**Protein content of laser-microdissected glomeruli from non-diabetic eNOS knockout mouse kidneys (1 to 498 of 2492)**

Glomeruli, the kidney's capillary filtering units, were cut by laser-capture microdissection from formalin-fixed, paraffin-embedded kidney sections of adult male mice lacking endothelial nitric oxide synthase (eNOS). These mice served as non-diabetic controls in a study of diabetic glomerular disease; eNOS deficiency is commonly used because it makes mouse kidneys more prone to diabetic injury. Proteins were extracted from the fixed tissue and measured by label-free data-independent acquisition mass spectrometry.

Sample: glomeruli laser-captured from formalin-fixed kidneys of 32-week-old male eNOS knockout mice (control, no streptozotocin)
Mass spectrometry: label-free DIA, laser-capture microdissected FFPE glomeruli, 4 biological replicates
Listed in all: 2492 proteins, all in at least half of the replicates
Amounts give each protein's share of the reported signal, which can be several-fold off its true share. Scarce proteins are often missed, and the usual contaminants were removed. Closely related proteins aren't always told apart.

| rank | gene | accession | amount (%) |
| --- | --- | --- | --- |
| 1 | Hbb-b1 | P02088 | 6.3 |
| 2 | Hba | P01942 | 5.9 |
| 3 | Actb | P60710 | 4.8 |
| 4 | H2ac20/Hist2h2aa1 | Q64523 | 4.1 |
| 5 | H4c1 | P62806 | 3.8 |
| 6 | H2bc7/H2bc3/Hist1h2bp | P10853 | 2.6 |
| 7 | Alb | P07724 | 2.5 |
| 8 | H3c2 | P84228 | 1.7 |
| 9 | Vim | P20152 | 0.79 |
| 10 | Eef1a1 | P10126 | 0.71 |
| 11 | Tubb4b | P68372 | 0.68 |
| 12 | Atp5f1a | Q03265 | 0.65 |
| 13 | Apoa1 | Q00623 | 0.64 |
| 14 | Actbl2 | Q8BFZ3 | 0.63 |
| 15 | Ubb/Ubc/Rps27a/… | P0CG49 | 0.59 |
| 16 | Gapdh | P16858 | 0.56 |
| 17 | Tuba1b | P05213 | 0.56 |
| 18 | Col4a2 | P08122 | 0.56 |
| 19 | Lamb2 | Q61292 | 0.47 |
| 20 | Prdx1 | P35700 | 0.46 |
| 21 | Actn1 | Q7TPR4 | 0.45 |
| 22 | Actn4 | P57780 | 0.42 |
| 23 | Anxa2 | P07356 | 0.41 |
| 24 | H1-4 | P43274 | 0.41 |
| 25 | H1-3 | P43277 | 0.41 |
| 26 | Ppia | P17742 | 0.37 |
| 27 | Lama5 | Q61001 | 0.36 |
| 28 | Mdh1 | P14152 | 0.35 |
| 29 | Nid1 | P10493 | 0.35 |
| 30 | Ywhab | Q9CQV8 | 0.35 |
| 31 | H1-0 | P10922 | 0.35 |
| 32 | Rida | P52760 | 0.34 |
| 33 | Vcl | Q64727 | 0.34 |
| 34 | Myh9 | Q8VDD5 | 0.33 |
| 35 | Atp1a1 | Q8VDN2 | 0.33 |
| 36 | Akr1a1 | Q9JII6 | 0.32 |
| 37 | Acy3 | Q91XE4 | 0.32 |
| 38 | Prdx2 | Q61171 | 0.32 |
| 39 | Hspa8 | P63017 | 0.32 |
| 40 | Col4a3 | Q9QZS0 | 0.31 |
| 41 | Prdx5 | P99029 | 0.3 |
| 42 | Calm1/Calm2/Calm3 | P0DP26 | 0.3 |
| 43 | Aldob | Q91Y97 | 0.3 |
| 44 | Sod1 | P08228 | 0.3 |
| 45 | Acta2 | P62737 | 0.28 |
| 46 | Hspg2 | Q05793 | 0.27 |
| 47 | Lamc1 | P02468 | 0.27 |
| 48 | Dpysl2 | O08553 | 0.27 |
| 49 | Tagln2 | Q9WVA4 | 0.27 |
| 50 | Atp5f1b | P56480 | 0.26 |
| 51 | Pzp | Q61838 | 0.26 |
| 52 | Hsp90ab1 | P11499 | 0.26 |
| 53 | Anxa5 | P48036 | 0.26 |
| 54 | Serpina1a | P07758 | 0.26 |
| 55 | Ywhaz | P63101 | 0.25 |
| 56 | Myl6 | Q60605 | 0.25 |
| 57 | Col4a1 | P02463 | 0.24 |
| 58 | Ass1 | P16460 | 0.23 |
| 59 | Ca2 | P00920 | 0.23 |
| 60 | Pkm | P52480 | 0.23 |
| 61 | Lmna | P48678 | 0.22 |
| 62 | Pls3 | Q99K51 | 0.22 |
| 63 | Tubb2a | Q7TMM9 | 0.22 |
| 64 | Slc25a5 | P51881 | 0.22 |
| 65 | Eno1 | P17182 | 0.22 |
| 66 | Col1a2 | Q01149 | 0.22 |
| 67 | Arhgdia | Q99PT1 | 0.22 |
| 68 | Mup18/Mup6/Mup11 | A2BIM8 | 0.21 |
| 69 | Gsn | P13020 | 0.21 |
| 70 | Hnrnpa2b1 | O88569 | 0.21 |
| 71 | Flna | Q8BTM8 | 0.2 |
| 72 | Mtco2 | P00405 | 0.19 |
| 73 | Nherf2 | Q9JHL1 | 0.19 |
| 74 | Pfn1 | P62962 | 0.19 |
| 75 | Col1a1 | P11087 | 0.19 |
| 76 | Myl12b | Q3THE2 | 0.19 |
| 77 | Gstm1 | P10649 | 0.19 |
| 78 | Ldhb | P16125 | 0.18 |
| 79 | Synpo | Q8CC35 | 0.17 |
| 80 | Dsp | E9Q557 | 0.17 |
| 81 | Ldha | P06151 | 0.17 |
| 82 | Rdx | P26043 | 0.17 |
| 83 | Cfl1 | P18760 | 0.16 |
| 84 | Eef2 | P58252 | 0.16 |
| 85 | Fgg | Q8VCM7 | 0.16 |
| 86 | Ddt | O35215 | 0.16 |
| 87 | Gstm2 | P15626 | 0.16 |
| 88 | Selenbp1 | P17563 | 0.16 |
| 89 | Got2 | P05202 | 0.15 |
| 90 | Tln1 | P26039 | 0.15 |
| 91 | Ehd3 | Q9QXY6 | 0.15 |
| 92 | Tubb5 | P99024 | 0.15 |
| 93 | Aldh6a1 | Q9EQ20 | 0.15 |
| 94 | Mdh2 | P08249 | 0.15 |
| 95 | Enpep | P16406 | 0.14 |
| 96 | Aco2 | Q99KI0 | 0.14 |
| 97 | Itga3 | Q62470 | 0.14 |
| 98 | Col4a4 | Q9QZR9 | 0.14 |
| 99 | Fga | E9PV24 | 0.14 |
| 100 | Acaa2 | Q8BWT1 | 0.14 |
| 101 | Dpp4 | P28843 | 0.14 |
| 102 | Fn1 | P11276 | 0.14 |
| 103 | Hspa5 | P20029 | 0.14 |
| 104 | Agrn | A2ASQ1 | 0.14 |
| 105 | Myh10 | Q61879 | 0.14 |
| 106 | Gpx3 | P46412 | 0.13 |
| 107 | Idh1 | O88844 | 0.13 |
| 108 | Cox5a | P12787 | 0.13 |
| 109 | Msn | P26041 | 0.13 |
| 110 | Slc25a3 | Q8VEM8 | 0.13 |
| 111 | Tf | Q921I1 | 0.13 |
| 112 | Txn | P10639 | 0.13 |
| 113 | Aldoa | P05064 | 0.13 |
| 114 | Aldh2 | P47738 | 0.13 |
| 115 | Fermt2 | Q8CIB5 | 0.13 |
| 116 | Fhl2 | O70433 | 0.13 |
| 117 | Pebp1 | P70296 | 0.12 |
| 118 | Calb1 | P12658 | 0.12 |
| 119 | Arpc4 | P59999 | 0.12 |
| 120 | Anxa3 | O35639 | 0.12 |
| 121 | Cltc | Q68FD5 | 0.12 |
| 122 | Rap1a | P62835 | 0.12 |
| 123 | Csrp1 | P97315 | 0.12 |
| 124 | Mif | P34884 | 0.11 |
| 125 | Lasp1 | Q61792 | 0.11 |
| 126 | Itgb1 | P09055 | 0.11 |
| 127 | Myh11 | O08638 | 0.11 |
| 128 | Sord | Q64442 | 0.11 |
| 129 | Atp1b1 | P14094 | 0.11 |
| 130 | Hspe1 | Q64433 | 0.11 |
| 131 | Atp5po | Q9DB20 | 0.11 |
| 132 | Myo1c | Q9WTI7 | 0.11 |
| 133 | Tkt | P40142 | 0.11 |
| 134 | Nme2 | Q01768 | 0.11 |
| 135 | Pdia3 | P27773 | 0.11 |
| 136 | Jup | Q02257 | 0.11 |
| 137 | Fermt1 | P59113 | 0.11 |
| 138 | Pc | Q05920 | 0.11 |
| 139 | Vcp | Q01853 | 0.1 |
| 140 | Ezr | P26040 | 0.1 |
| 141 | Rac1 | P63001 | 0.1 |
| 142 | Col18a1 | P39061 | 0.1 |
| 143 | Ighm | P01872 | 0.1 |
| 144 | Hsp90b1 | P08113 | 0.1 |
| 145 | Acat1 | Q8QZT1 | 0.1 |
| 146 | Anxa1 | P10107 | 0.099 |
| 147 | Hnrnpu | Q8VEK3 | 0.098 |
| 148 | Rpl8 | P62918 | 0.098 |
| 149 | Pgk1 | P09411 | 0.097 |
| 150 | Park7 | Q99LX0 | 0.097 |
| 151 | Nsf | P46460 | 0.095 |
| 152 | Rpl18 | P35980 | 0.095 |
| 153 | Prdx3 | P20108 | 0.094 |
| 154 | Fabp5 | Q05816 | 0.094 |
| 155 | Tpi1 | P17751 | 0.093 |
| 156 | Ttr | P07309 | 0.093 |
| 157 | Nebl | Q9DC07 | 0.093 |
| 158 | Atp5mf | P56135 | 0.093 |
| 159 | Hspd1 | P63038 | 0.092 |
| 160 | Rps25 | P62852 | 0.092 |
| 161 | Fgb | Q8K0E8 | 0.092 |
| 162 | Vdac2 | Q60930 | 0.092 |
| 163 | Uqcrc1 | Q9CZ13 | 0.091 |
| 164 | Cs | Q9CZU6 | 0.091 |
| 165 | Clic5 | Q8BXK9 | 0.09 |
| 166 | Idh2 | P54071 | 0.09 |
| 167 | Cyp4b1 | Q64462 | 0.09 |
| 168 | Rpl27a | P14115 | 0.089 |
| 169 | Grhpr | Q91Z53 | 0.088 |
| 170 | S100a6 | P14069 | 0.088 |
| 171 | Macroh2a2 | Q8CCK0 | 0.088 |
| 172 | Trap1 | Q9CQN1 | 0.087 |
| 173 | Hadh | Q61425 | 0.087 |
| 174 | Ehd4 | Q9EQP2 | 0.087 |
| 175 | Rsu1 | Q01730 | 0.087 |
| 176 | Rps9 | Q6ZWN5 | 0.087 |
| 177 | Rps3 | P62908 | 0.087 |
| 178 | Wdr1 | O88342 | 0.087 |
| 179 | Aif1l | Q9EQX4 | 0.085 |
| 180 | Dlst | Q9D2G2 | 0.085 |
| 181 | Keg1 | Q9DCY0 | 0.083 |
| 182 | Gnb2 | P62880 | 0.083 |
| 183 | Gstp1 | P19157 | 0.082 |
| 184 | S100a11 | P50543 | 0.081 |
| 185 | Akr1c21 | Q91WR5 | 0.081 |
| 186 | Hspa9 | P38647 | 0.08 |
| 187 | Capza2 | P47754 | 0.079 |
| 188 | S100g | P97816 | 0.079 |
| 189 | Apoa2 | P09813 | 0.079 |
| 190 | Rab11b | P46638 | 0.079 |
| 191 | Cat | P24270 | 0.078 |
| 192 | Etfa | Q99LC5 | 0.078 |
| 193 | Mylk | Q6PDN3 | 0.078 |
| 194 | Akr1b1 | P45376 | 0.077 |
| 195 | Clic1 | Q9Z1Q5 | 0.076 |
| 196 | Srsf2 | Q62093 | 0.076 |
| 197 | Eno3 | P21550 | 0.075 |
| 198 | Gsta4 | P24472 | 0.074 |
| 199 | Rpl22 | P67984 | 0.074 |
| 200 | Sptbn1 | Q62261 | 0.074 |
| 201 | Etfb | Q9DCW4 | 0.074 |
| 202 | Pdlim2 | Q8R1G6 | 0.073 |
| 203 | Rps4x | P62702 | 0.073 |
| 204 | Eif4a1 | P60843 | 0.073 |
| 205 | Abhd14b | Q8VCR7 | 0.072 |
| 206 | Rpl6 | P47911 | 0.072 |
| 207 | Srsf6 | Q3TWW8 | 0.072 |
| 208 | Ywhae | P62259 | 0.071 |
| 209 | Sorbs2 | Q3UTJ2 | 0.071 |
| 210 | Fabp4 | P04117 | 0.071 |
| 211 | Rpl31 | P62900 | 0.071 |
| 212 | Gdi2 | Q61598 | 0.071 |
| 213 | Dstn | Q9R0P5 | 0.07 |
| 214 | Aldh4a1 | Q8CHT0 | 0.069 |
| 215 | Cdh16 | O88338 | 0.069 |
| 216 | Arf6 | P62331 | 0.069 |
| 217 | Ube2n | P61089 | 0.069 |
| 218 | Cryz | P47199 | 0.068 |
| 219 | Rpl13 | P47963 | 0.068 |
| 220 | Rps26 | P62855 | 0.067 |
| 221 | Sptan1 | P16546 | 0.067 |
| 222 | Parva | Q9EPC1 | 0.067 |
| 223 | Hnrnpk | P61979 | 0.067 |
| 224 | Rpsa | P14206 | 0.066 |
| 225 | Rps13 | P62301 | 0.065 |
| 226 | Nes | Q6P5H2 | 0.065 |
| 227 | Rack1 | P68040 | 0.065 |
| 228 | Hpx | Q91X72 | 0.065 |
| 229 | Arf3/Arf1 | P61205 | 0.065 |
| 230 | Glud1 | P26443 | 0.065 |
| 231 | C3 | P01027 | 0.064 |
| 232 | Nt5e | Q61503 | 0.064 |
| 233 | Eef1g | Q9D8N0 | 0.063 |
| 234 | Capzb | P47757 | 0.063 |
| 235 | Dld | O08749 | 0.063 |
| 236 | Tubb3 | Q9ERD7 | 0.063 |
| 237 | Prdx6 | O08709 | 0.063 |
| 238 | Mug1 | P28665 | 0.063 |
| 239 | Tjp1 | P39447 | 0.063 |
| 240 | Actr2 | P61161 | 0.063 |
| 241 | Rab6a | P35279 | 0.062 |
| 242 | Actr3 | Q99JY9 | 0.062 |
| 243 | Rpl7 | P14148 | 0.062 |
| 244 | Nherf1 | P70441 | 0.062 |
| 245 | Ywhag | P61982 | 0.062 |
| 246 | Hsp90aa1 | P07901 | 0.062 |
| 247 | H1-2 | P15864 | 0.061 |
| 248 | Atp5f1c | Q91VR2 | 0.061 |
| 249 | Fbp1 | Q9QXD6 | 0.061 |
| 250 | Cotl1 | Q9CQI6 | 0.061 |
| 251 | Hadhb | Q99JY0 | 0.061 |
| 252 | Arpc3 | Q9JM76 | 0.061 |
| 253 | Nphs2 | Q91X05 | 0.061 |
| 254 | Ftl1 | P29391 | 0.06 |
| 255 | Apoa4 | P06728 | 0.06 |
| 256 | Serpina3k | P07759 | 0.059 |
| 257 | Apoe | P08226 | 0.059 |
| 258 | Dpep1 | P31428 | 0.059 |
| 259 | Cndp2 | Q9D1A2 | 0.059 |
| 260 | Rps6 | P62754 | 0.059 |
| 261 | Rps15a | P62245 | 0.058 |
| 262 | Glo1 | Q9CPU0 | 0.058 |
| 263 | Septin7 | O55131 | 0.058 |
| 264 | Vdac1 | Q60932 | 0.058 |
| 265 | Hnrnpd | Q60668 | 0.058 |
| 266 | Rpl4 | Q9D8E6 | 0.058 |
| 267 | Rab8a | P55258 | 0.058 |
| 268 | Acadm | P45952 | 0.057 |
| 269 | Hint1 | P70349 | 0.057 |
| 270 | Hnrnpa3 | Q8BG05 | 0.057 |
| 271 | Aldh9a1 | Q9JLJ2 | 0.057 |
| 272 | C4b | P01029 | 0.057 |
| 273 | Fh | P97807 | 0.056 |
| 274 | Tufm | Q8BFR5 | 0.056 |
| 275 | Tpm3 | P21107 | 0.056 |
| 276 | Arg1 | Q61176 | 0.056 |
| 277 | Sdha | Q8K2B3 | 0.056 |
| 278 | Ncl | P09405 | 0.055 |
| 279 | Pcbp1 | P60335 | 0.055 |
| 280 | Anp32a | O35381 | 0.055 |
| 281 | Ahsg | P29699 | 0.055 |
| 282 | Ahcy | P50247 | 0.055 |
| 283 | Clic4 | Q9QYB1 | 0.055 |
| 284 | Fau | P62862 | 0.054 |
| 285 | Rpl15 | Q9CZM2 | 0.054 |
| 286 | Podxl | Q9R0M4 | 0.054 |
| 287 | Gnai2 | P08752 | 0.054 |
| 288 | Ogdh | Q60597 | 0.053 |
| 289 | Tpm1 | P58771 | 0.053 |
| 290 | Plin3 | Q9DBG5 | 0.053 |
| 291 | Tns3 | Q5SSZ5 | 0.053 |
| 292 | Gpi | P06745 | 0.053 |
| 293 | Atp6v1a | P50516 | 0.053 |
| 294 | Cox4i1 | P19783 | 0.053 |
| 295 | Rpl14 | Q9CR57 | 0.053 |
| 296 | Calr | P14211 | 0.053 |
| 297 | Q91V76 | Q91V76 | 0.052 |
| 298 | Slc27a2 | O35488 | 0.052 |
| 299 | Cox6c | Q9CPQ1 | 0.052 |
| 300 | Atp6v1b2 | P62814 | 0.052 |
| 301 | Ehhadh | Q9DBM2 | 0.052 |
| 302 | Ran | P62827 | 0.052 |
| 303 | Drg2 | Q9QXB9 | 0.052 |
| 304 | Tmsb4x | P20065 | 0.051 |
| 305 | Rps8 | P62242 | 0.051 |
| 306 | Anxa6 | P14824 | 0.051 |
| 307 | Iqgap2 | Q3UQ44 | 0.051 |
| 308 | Ldhd | Q7TNG8 | 0.05 |
| 309 | P4hb | P09103 | 0.05 |
| 310 | Ilk | O55222 | 0.05 |
| 311 | Fah | P35505 | 0.05 |
| 312 | Arl6ip5 | Q8R5J9 | 0.05 |
| 313 | Arpc2 | Q9CVB6 | 0.05 |
| 314 | Hnrnpm | Q9D0E1 | 0.05 |
| 315 | Tmod3 | Q9JHJ0 | 0.049 |
| 316 | Rps2 | P25444 | 0.049 |
| 317 | Gsta3 | P30115 | 0.049 |
| 318 | Tpm4 | Q6IRU2 | 0.049 |
| 319 | Pdlim5 | Q8CI51 | 0.049 |
| 320 | Pdha1 | P35486 | 0.048 |
| 321 | Rpl7a | P12970 | 0.048 |
| 322 | Cp | Q61147 | 0.048 |
| 323 | Ca1 | P13634 | 0.048 |
| 324 | Ndufs1 | Q91VD9 | 0.048 |
| 325 | Tuba4a | P68368 | 0.048 |
| 326 | Macroh2a1 | Q9QZQ8 | 0.048 |
| 327 | Rpl26 | P61255 | 0.048 |
| 328 | Nono | Q99K48 | 0.047 |
| 329 | Rps18 | P62270 | 0.047 |
| 330 | Atp5f1d | Q9D3D9 | 0.047 |
| 331 | Slc4a1 | P04919 | 0.047 |
| 332 | Lyz2 | P08905 | 0.047 |
| 333 | Esd | Q9R0P3 | 0.046 |
| 334 | Sdhb | Q9CQA3 | 0.046 |
| 335 | Rpl24 | Q8BP67 | 0.046 |
| 336 | Rpl10a | P53026 | 0.046 |
| 337 | Plec | Q9QXS1 | 0.046 |
| 338 | Ndufa4 | Q62425 | 0.046 |
| 339 | B2m | P01887 | 0.046 |
| 340 | Slc25a4 | P48962 | 0.045 |
| 341 | Septin11 | Q8C1B7 | 0.045 |
| 342 | Rps7 | P62082 | 0.045 |
| 343 | Nid2 | O88322 | 0.045 |
| 344 | Hsd17b10 | O08756 | 0.044 |
| 345 | Ddx17 | Q501J6 | 0.044 |
| 346 | Got1 | P05201 | 0.044 |
| 347 | Clu | Q06890 | 0.044 |
| 348 | Cfh | P06909 | 0.044 |
| 349 | Lrp2 | A2ARV4 | 0.044 |
| 350 | Hspa12a | Q8K0U4 | 0.044 |
| 351 | Hnrnpc | Q9Z204 | 0.043 |
| 352 | Rhoa | Q9QUI0 | 0.043 |
| 353 | Rpl35 | Q6ZWV7 | 0.043 |
| 354 | Acox1 | Q9R0H0 | 0.043 |
| 355 | Rpl12 | P35979 | 0.043 |
| 356 | Anxa7 | Q07076 | 0.043 |
| 357 | Lactb2 | Q99KR3 | 0.043 |
| 358 | Dynll1 | P63168 | 0.043 |
| 359 | Uqcrc2 | Q9DB77 | 0.043 |
| 360 | Tinagl1 | Q99JR5 | 0.043 |
| 361 | Aldh7a1 | Q9DBF1 | 0.042 |
| 362 | Srsf3 | P84104 | 0.042 |
| 363 | Bcam | Q9R069 | 0.042 |
| 364 | Cyb5r3 | Q9DCN2 | 0.042 |
| 365 | Eef1d | P57776 | 0.042 |
| 366 | Atp5pb | Q9CQQ7 | 0.042 |
| 367 | Cox7a2 | P48771 | 0.042 |
| 368 | Dlat | Q8BMF4 | 0.042 |
| 369 | C9 | P06683 | 0.041 |
| 370 | Rpl35a | O55142 | 0.041 |
| 371 | Rps16 | P14131 | 0.041 |
| 372 | Rpl19 | P84099 | 0.041 |
| 373 | Gimap4 | Q99JY3 | 0.041 |
| 374 | Psma4 | Q9R1P0 | 0.041 |
| 375 | Ddah1 | Q9CWS0 | 0.041 |
| 376 | Serpina1d | Q00897 | 0.041 |
| 377 | Atp5f1e | P56382 | 0.041 |
| 378 | Rps19 | Q9CZX8 | 0.04 |
| 379 | Serpinb6 | Q60854 | 0.04 |
| 380 | Tns2 | Q8CGB6 | 0.04 |
| 381 | Rps14 | P62264 | 0.04 |
| 382 | Rpl23 | P62830 | 0.04 |
| 383 | Ddx39a | Q8VDW0 | 0.04 |
| 384 | Serpina1b | P22599 | 0.04 |
| 385 | Suclg2 | Q9Z2I8 | 0.04 |
| 386 | Des | P31001 | 0.04 |
| 387 | Pabpc1 | P29341 | 0.04 |
| 388 | Gpx1 | P11352 | 0.04 |
| 389 | Hnrnph1 | O35737 | 0.04 |
| 390 | Cox5b | P19536 | 0.04 |
| 391 | Rab7a | P51150 | 0.04 |
| 392 | Tgm2 | P21981 | 0.04 |
| 393 | Acot1 | O55137 | 0.04 |
| 394 | Ppib | P24369 | 0.039 |
| 395 | Psma1 | Q9R1P4 | 0.039 |
| 396 | Hsd17b4 | P51660 | 0.039 |
| 397 | Mtarc2 | Q922Q1 | 0.039 |
| 398 | Septin2 | P42208 | 0.039 |
| 399 | Itga1 | Q3V3R4 | 0.039 |
| 400 | H2-D1 | P01899 | 0.039 |
| 401 | Hmgb1 | P63158 | 0.039 |
| 402 | Shmt2 | Q9CZN7 | 0.039 |
| 403 | Arpc1a | Q9R0Q6 | 0.039 |
| 404 | Rpl28 | P41105 | 0.038 |
| 405 | Cct4 | P80315 | 0.038 |
| 406 | Ces1c | P23953 | 0.038 |
| 407 | Rpl3 | P27659 | 0.038 |
| 408 | Ndufs3 | Q9DCT2 | 0.038 |
| 409 | Pcbd1 | P61458 | 0.038 |
| 410 | Psmb1 | O09061 | 0.038 |
| 411 | Pgam1 | Q9DBJ1 | 0.038 |
| 412 | Ube2v1 | Q9CZY3 | 0.038 |
| 413 | Dctn2 | Q99KJ8 | 0.037 |
| 414 | Anxa4 | P97429 | 0.037 |
| 415 | Phb2 | O35129 | 0.037 |
| 416 | Crip1 | P63254 | 0.037 |
| 417 | Uba1 | Q02053 | 0.037 |
| 418 | Ephx2 | P34914 | 0.037 |
| 419 | Lpp | Q8BFW7 | 0.037 |
| 420 | Myo1d | Q5SYD0 | 0.037 |
| 421 | Kif5b | Q61768 | 0.037 |
| 422 | Decr1 | Q9CQ62 | 0.037 |
| 423 | Serpinc1 | P32261 | 0.037 |
| 424 | Spr | Q64105 | 0.036 |
| 425 | Rpl23a | P62751 | 0.036 |
| 426 | H1-5 | P43276 | 0.036 |
| 427 | Ggt1 | Q60928 | 0.036 |
| 428 | Scp2 | P32020 | 0.036 |
| 429 | Idh3a | Q9D6R2 | 0.036 |
| 430 | Ivd | Q9JHI5 | 0.036 |
| 431 | Ddost | O54734 | 0.036 |
| 432 | Oxct1 | Q9D0K2 | 0.036 |
| 433 | Sorbs3 | Q9R1Z8 | 0.036 |
| 434 | Atp5if1 | O35143 | 0.036 |
| 435 | Naca | P70670 | 0.036 |
| 436 | Krt8 | P11679 | 0.036 |
| 437 | Dync1h1 | Q9JHU4 | 0.036 |
| 438 | Nphs1 | Q9QZS7 | 0.036 |
| 439 | Hars1 | Q61035 | 0.035 |
| 440 | Thsd7a | Q69ZU6 | 0.035 |
| 441 | Gpd1 | P13707 | 0.035 |
| 442 | Eml2 | Q7TNG5 | 0.035 |
| 443 | Cryl1 | Q99KP3 | 0.035 |
| 444 | H2az1/H2az2 | P0C0S6 | 0.035 |
| 445 | Snrpd3 | P62320 | 0.035 |
| 446 | Nudt19 | P11930 | 0.035 |
| 447 | Acad10 | Q8K370 | 0.035 |
| 448 | Arpc5 | Q9CPW4 | 0.035 |
| 449 | Hadha | Q8BMS1 | 0.035 |
| 450 | Hp1bp3 | Q3TEA8 | 0.035 |
| 451 | Npm1 | Q61937 | 0.035 |
| 452 | Gc | P21614 | 0.035 |
| 453 | Pygm | Q9WUB3 | 0.035 |
| 454 | Pkp1 | P97350 | 0.035 |
| 455 | Pcbp2 | Q61990 | 0.034 |
| 456 | Psma3 | O70435 | 0.034 |
| 457 | Rpl34 | Q9D1R9 | 0.034 |
| 458 | Rras2 | P62071 | 0.034 |
| 459 | Rps23 | P62267 | 0.034 |
| 460 | Coro1b | Q9WUM3 | 0.034 |
| 461 | Qdpr | Q8BVI4 | 0.034 |
| 462 | Cbr1 | P48758 | 0.034 |
| 463 | Lims1 | Q99JW4 | 0.034 |
| 464 | Col6a1 | Q04857 | 0.034 |
| 465 | Blmh | Q8R016 | 0.034 |
| 466 | Rplp0 | P14869 | 0.034 |
| 467 | Serpina1e | Q00898 | 0.034 |
| 468 | Uqcrq | Q9CQ69 | 0.034 |
| 469 | Asl | Q91YI0 | 0.034 |
| 470 | Cd2ap | Q9JLQ0 | 0.034 |
| 471 | Pdia6 | Q922R8 | 0.034 |
| 472 | Npnt | Q91V88 | 0.033 |
| 473 | Mthfd1 | Q922D8 | 0.033 |
| 474 | Rplp2 | P99027 | 0.033 |
| 475 | Cap1 | P40124 | 0.033 |
| 476 | Rbmxl1 | Q91VM5 | 0.033 |
| 477 | Adh1 | P00329 | 0.033 |
| 478 | Rpl30 | P62889 | 0.033 |
| 479 | Pah | P16331 | 0.033 |
| 480 | Pecr | Q99MZ7 | 0.033 |
| 481 | Tns1 | E9Q0S6 | 0.033 |
| 482 | Rpl11 | Q9CXW4 | 0.033 |
| 483 | Ptbp1 | P17225 | 0.032 |
| 484 | Rab5b | P61021 | 0.032 |
| 485 | Tcp1 | P11983 | 0.032 |
| 486 | Ap2m1 | P84091 | 0.032 |
| 487 | Arhgap1 | Q5FWK3 | 0.032 |
| 488 | Lamb1 | P02469 | 0.032 |
| 489 | Capn2 | O08529 | 0.032 |
| 490 | Psma7 | Q9Z2U0 | 0.032 |
| 491 | Tagln | P37804 | 0.031 |
| 492 | Hspb1 | P14602 | 0.031 |
| 493 | Tkfc | Q8VC30 | 0.031 |
| 494 | Uqcrb | Q9D855 | 0.031 |
| 495 | Ptms | Q9D0J8 | 0.031 |
| 496 | Fhl3 | Q9R059 | 0.031 |
| 497 | Cox6b1 | P56391 | 0.031 |
| 498 | Iqgap1 | Q9JKF1 | 0.031 |

Haemoglobin chains and albumin rank near the top, reflecting blood and plasma held in the glomerular capillaries. Components of the glomerular basement membrane are prominent, including type IV collagen alpha-2 and alpha-3, laminin beta-2 and alpha-5, nidogen-1 and perlecan (Hspg2), alongside podocyte-associated alpha-actinin-4. Proteins typical of proximal tubules, such as aldolase B and megalin (Lrp2), indicate some carryover of surrounding tubule tissue during microdissection.